== Phospholipid-transporting ATPase dnf2 (dnf2) in Schizosaccharomyces pombe [Q09891] ==

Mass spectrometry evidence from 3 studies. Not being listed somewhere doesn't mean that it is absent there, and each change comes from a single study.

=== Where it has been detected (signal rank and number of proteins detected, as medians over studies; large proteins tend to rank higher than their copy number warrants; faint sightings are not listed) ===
- cultured cells | rank 1000 of 3000 (2 studies, 1000 to 1100)

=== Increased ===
- fission yeast p41-nmt1:slp1 cells grown in EMM | thiamine (3 h, slp1 repression) vs no thiamine (3 h) | 2.1× (n=4)
- fission yeast p41-nmt1:slp1 cells grown in EMM | thiamine (4 h, slp1 repression) vs 0 h | 2.8× (n=4)
- fission yeast p41-nmt1:slp1 cells grown in EMM | thiamine (5 h, slp1 repression) vs 0 h | 3.2× (n=4)
- fission yeast p41-nmt1:slp1 cells grown in EMM | thiamine (6 h, slp1 repression) vs 0 h | 3.8× (n=4)
- Schizosaccharomyces pombe whole-cell lysates | phosphate-free medium for 4 h vs before starvation | 1.3×